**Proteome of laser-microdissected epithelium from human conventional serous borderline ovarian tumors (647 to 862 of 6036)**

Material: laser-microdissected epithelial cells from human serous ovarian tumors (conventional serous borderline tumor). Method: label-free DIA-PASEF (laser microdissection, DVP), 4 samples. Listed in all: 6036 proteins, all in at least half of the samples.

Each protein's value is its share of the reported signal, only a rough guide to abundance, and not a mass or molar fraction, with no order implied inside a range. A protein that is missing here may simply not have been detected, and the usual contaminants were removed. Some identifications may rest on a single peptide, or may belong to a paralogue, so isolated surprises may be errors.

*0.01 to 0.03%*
gene	protein
ACAA2	3-ketoacyl-CoA thiolase, mitochondrial
ACIN1	Apoptotic chromatin condensation inducer in the nucleus
ACTR2	Actin-related protein 2
ADAR	Double-stranded RNA-specific adenosine deaminase
AHCYL1	S-adenosylhomocysteine hydrolase-like protein 1
AHNAK2	Protein AHNAK2
AKR1B1	Aldo-keto reductase family 1 member B1
AKR7A2	Aflatoxin B1 aldehyde reductase member 2
ALDH5A1	Succinate-semialdehyde dehydrogenase, mitochondrial
ALDH7A1	Alpha-aminoadipic semialdehyde dehydrogenase
ANXA6	Annexin A6
AP2S1	AP-2 complex subunit sigma
APEH	Acylamino-acid-releasing enzyme
APOA1	Apolipoprotein A-I
ARCN1	Coatomer subunit delta
ARHGDIB	Rho GDP-dissociation inhibitor 2
ARPC5	Actin-related protein 2/3 complex subunit 5
ATAD3A	ATPase family AAA domain-containing protein 3A
ATP1B1	Sodium/potassium-transporting ATPase subunit beta-1
ATP5F1D	ATP synthase F(1) complex subunit delta, mitochondrial
ATP5ME	ATP synthase F(0) complex subunit e, mitochondrial
ATP5MG	ATP synthase F(0) complex subunit g, mitochondrial
ATP5PB	ATP synthase peripheral stalk subunit b, mitochondrial
ATP5PD	ATP synthase peripheral stalk subunit d, mitochondrial
ATP6V0D1	V-type proton ATPase subunit d 1
ATP6V1B2	V-type proton ATPase subunit B, brain isoform
BANF1	Barrier-to-autointegration factor
BCAM	Basal cell adhesion molecule
BCL11A	Isoform of Q9H165, B-cell lymphoma/leukemia 11A
BLVRA	Biliverdin reductase A
C1QBP	Complement component 1 Q subcomponent-binding protein, mitochondrial
C3	Complement C3
CADM1	Cell adhesion molecule 1
CAP1	Adenylyl cyclase-associated protein 1
CCAR1	Cell division cycle and apoptosis regulator protein 1
CCT6B	T-complex protein 1 subunit zeta-2
CD47	Leukocyte surface antigen CD47
CDC37	Hsp90 co-chaperone Cdc37
CHCHD3	MICOS complex subunit MIC19
CIRBP	Cold-inducible RNA-binding protein
CKB	Creatine kinase B-type
COX7A2	Cytochrome c oxidase subunit 7A2, mitochondrial
CROCC	Rootletin
CROCC2	Ciliary rootlet coiled-coil protein 2
CTBP1	C-terminal-binding protein 1
CYFIP1	Cytoplasmic FMR1-interacting protein 1
DAD1	Dolichyl-diphosphooligosaccharide--protein glycosyltransferase subunit DAD1
DDAH2	Putative hydrolase DDAH2
DDT	D-dopachrome decarboxylase
DDX21	Nucleolar RNA helicase 2
DDX42	ATP-dependent RNA helicase DDX42
DNAAF5	Dynein axonemal assembly factor 5
DNAJB11	DnaJ homolog subfamily B member 11
DNM2	Dynamin-2
DYNLL1/DYNLL2	Dynein light chain 1, cytoplasmic
ECHDC1	Ethylmalonyl-CoA decarboxylase
EFTUD2	116 kDa U5 small nuclear ribonucleoprotein component
EIF2S1	Eukaryotic translation initiation factor 2 subunit 1
EIF3A	Eukaryotic translation initiation factor 3 subunit A
EIF3C	Eukaryotic translation initiation factor 3 subunit C
EIF3D	Eukaryotic translation initiation factor 3 subunit D
EIF4A2	Eukaryotic initiation factor 4A-II
EML5	Echinoderm microtubule-associated protein-like 5
EPHX1	Epoxide hydrolase 1
ERH	Enhancer of rudimentary homolog
ERLIN2	Erlin-2
ERP29	Endoplasmic reticulum resident protein 29
EXOC3L4	Exocyst complex component 3-like protein 4
FAH	Fumarylacetoacetase
FDPS	Farnesyl pyrophosphate synthase
FLNC	Filamin-C
FSCN1	Fascin
FUBP3	Far upstream element-binding protein 3
GART	Trifunctional purine biosynthetic protein adenosine-3
GFUS	GDP-L-fucose synthase
GOLM1	Golgi membrane protein 1
GPD2	Glycerol-3-phosphate dehydrogenase, mitochondrial
GRHPR	Glyoxylate reductase/hydroxypyruvate reductase
GTF2I	General transcription factor II-I
HDAC1	Histone deacetylase 1
HDLBP	Vigilin
HINT1	Adenosine 5'-monophosphoramidase HINT1
HLA-A	HLA class I histocompatibility antigen, A alpha chain
HMGB2	High mobility group protein B2
HMGN2	Non-histone chromosomal protein HMG-17
HMGN4	High mobility group nucleosome-binding domain-containing protein 4
HNRNPH3	Heterogeneous nuclear ribonucleoprotein H3
HNRNPUL1	Heterogeneous nuclear ribonucleoprotein U-like protein 1
HSPH1	Heat shock protein 105 kDa
IARS1	Isoleucine--tRNA ligase, cytoplasmic
IDH3A	Isocitrate dehydrogenase [NAD] subunit alpha, mitochondrial
IPO4	Importin-4
ISYNA1	Inositol-3-phosphate synthase 1
JPT2	Jupiter microtubule associated homolog 2
LANCL1	Glutathione S-transferase LANCL1
LAP3	Cytosol aminopeptidase
LONP1	Lon protease homolog, mitochondrial
LSM8	U6 snRNA-associated Sm-like protein LSm8
LYPLA2	Acyl-protein thioesterase 2
MAGOH	Protein mago nashi homolog
MAOB	Amine oxidase [flavin-containing] B
MAPRE1	Microtubule-associated protein RP/EB family member 1
MCTS1	Malignant T-cell-amplified sequence 1
MTHFD1	C-1-tetrahydrofolate synthase, cytoplasmic
MUC16	Mucin-16
MYBBP1A	Myb-binding protein 1A
MYEF2	Isoform of Q9P2K5, Myelin expression factor 2
MYH10	Myosin-10
MYOF	Myoferlin
NAPRT	Nicotinate phosphoribosyltransferase
NCLN	BOS complex subunit NCLN
NDUFA10	NADH dehydrogenase [ubiquinone] 1 alpha subcomplex subunit 10, mitochondrial
NDUFB11	NADH dehydrogenase [ubiquinone] 1 beta subcomplex subunit 11, mitochondrial
NDUFV1	NADH dehydrogenase [ubiquinone] flavoprotein 1, mitochondrial
NEDD8	Ubiquitin-like protein NEDD8
NIBAN2	Protein Niban 2
NIT2	Omega-amidase NIT2
NUP155	Nuclear pore complex protein Nup155
PAICS	Bifunctional phosphoribosylaminoimidazole carboxylase/phosphoribosylaminoimidazole succinocarboxamide synthetase
PCMT1	Protein-L-isoaspartate(D-aspartate) O-methyltransferase
PDCD4	Programmed cell death protein 4
PDIA6	Protein disulfide-isomerase A6
PGD	6-phosphogluconate dehydrogenase, decarboxylating
PHPT1	14 kDa phosphohistidine phosphatase
PHYKPL	5-phosphohydroxy-L-lysine phospho-lyase
PLIN3	Perilipin-3
PLPBP	Pyridoxal phosphate homeostasis protein
PLS3	Plastin-3
POLR1E	DNA-directed RNA polymerase I subunit RPA49
POR	NADPH--cytochrome P450 reductase
PPA2	Inorganic pyrophosphatase 2, mitochondrial
PPP1CB	Serine/threonine-protein phosphatase PP1-beta catalytic subunit
PPP2CB	Serine/threonine-protein phosphatase 2A catalytic subunit beta isoform
PRKAR2A	cAMP-dependent protein kinase type II-alpha regulatory subunit
PRPF6	Pre-mRNA-processing factor 6
PRPF8	Pre-mRNA-processing-splicing factor 8
PSMA7	Proteasome subunit alpha type-7
PSMC3	26S proteasome regulatory subunit 6A
PSMC4	26S proteasome regulatory subunit 6B
PSMC5	26S proteasome regulatory subunit 8
PSMC6	26S proteasome regulatory subunit 10B
PSMD13	26S proteasome non-ATPase regulatory subunit 13
PSMD2	26S proteasome non-ATPase regulatory subunit 2
PSMD5	26S proteasome non-ATPase regulatory subunit 5
PSME2	Proteasome activator complex subunit 2
PSME3	Proteasome activator complex subunit 3
PUF60	Poly(U)-binding-splicing factor PUF60
QARS1	Glutamine--tRNA ligase
RAB15	Ras-related protein Rab-15
RAB5B	Ras-related protein Rab-5B
RAB7A	Ras-related protein Rab-7a
RAB8A	Ras-related protein Rab-8A
RBBP4	Histone-binding protein RBBP4
RBM25	RNA-binding protein 25
RBM8A	RNA-binding protein 8A
RCC2	Protein RCC2
RPL10	Large ribosomal subunit protein uL16
RPL14	Large ribosomal subunit protein eL14
RPL21	Large ribosomal subunit protein eL21
RPL36	Large ribosomal subunit protein eL36
RPL37	Large ribosomal subunit protein eL37
RPL9	Large ribosomal subunit protein uL6
RPS23	Small ribosomal subunit protein uS12
RRP12	RRP12-like protein
RTN3	Reticulon-3
S100A1	Protein S100-A1
S100A2	Protein S100-A2
S100A4	Protein S100-A4
SAMHD1	Deoxynucleoside triphosphate triphosphohydrolase SAMHD1
SART3	Spliceosome associated factor 3, U4/U6 recycling protein
SCARB2	Lysosome membrane protein 2
SDHA	Succinate dehydrogenase [ubiquinone] flavoprotein subunit, mitochondrial
SEC11A	Signal peptidase complex catalytic subunit SEC11A
SEC22B	Vesicle-trafficking protein SEC22b
SEC61B	Protein transport protein Sec61 subunit beta
SEPTIN2	Septin-2
SEPTIN7	Septin-7
SLC2A1	Solute carrier family 2, facilitated glucose transporter member 1
SLFN5	Schlafen family member 5
SMU1	WD40 repeat-containing protein SMU1
SNRNP200	U5 small nuclear ribonucleoprotein 200 kDa helicase
SNRPA	U1 small nuclear ribonucleoprotein A
SSR1	Translocon-associated protein subunit alpha
SSRP1	FACT complex subunit SSRP1
STOML2	Stomatin-like protein 2, mitochondrial
STXBP5	Syntaxin-binding protein 5
SUCLG1	Succinate--CoA ligase [ADP/GDP-forming] subunit alpha, mitochondrial
SYNCRIP	Heterogeneous nuclear ribonucleoprotein Q
SYPL1	Synaptophysin-like protein 1
TCEA1	Transcription elongation factor A protein 1
TCERG1	Transcription elongation regulator 1
TFAM	Transcription factor A, mitochondrial
TKFC	Triokinase/FMN cyclase
TMA7	Translation machinery-associated protein 7
TMEM205	Transmembrane protein 205
TMEM43	Transmembrane protein 43
TMOD1	Tropomodulin-1
TMX1	Thioredoxin-related transmembrane protein 1
TMX4	Thioredoxin-related transmembrane protein 4
TOMM20	Mitochondrial import receptor subunit TOM20 homolog
TP53I3	Quinone oxidoreductase PIG3
TPP1	Tripeptidyl-peptidase 1
TPR	Nucleoprotein TPR
TRIR	Telomerase RNA component interacting RNase
TXNDC17	Thioredoxin domain-containing protein 17
UBE2D3	Ubiquitin-conjugating enzyme E2 D3
UBE2I	SUMO-conjugating enzyme UBC9
UBE2V2	Ubiquitin-conjugating enzyme E2 variant 2
UGDH	UDP-glucose 6-dehydrogenase
UQCRFS1	Cytochrome b-c1 complex subunit Rieske, mitochondrial
UQCRQ	Cytochrome b-c1 complex subunit 8
USP39	Ubiquitin carboxyl-terminal hydrolase 39
VASP	Vasodilator-stimulated phosphoprotein
XPO1	Exportin-1
YBX3	Y-box-binding protein 3
YWHAQ	14-3-3 protein theta